# ADAM17, ADAM metallopeptidase domain 17 in Cavia porcellus [H0VIW6]

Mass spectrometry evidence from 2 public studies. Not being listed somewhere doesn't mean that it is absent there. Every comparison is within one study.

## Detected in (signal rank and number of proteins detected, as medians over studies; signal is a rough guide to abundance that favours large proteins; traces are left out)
• choroid: no. 1900 of 6700 (1 study)
• sclera: no. 2000 of 6100 (1 study)

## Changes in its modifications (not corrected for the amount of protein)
• S794 phosphorylation (XP_023418723.1): left ventricle free wall of guinea pig hearts; aortic constriction plus isoproterenol heart failure vs sham control: 1.4-fold higher (n=4)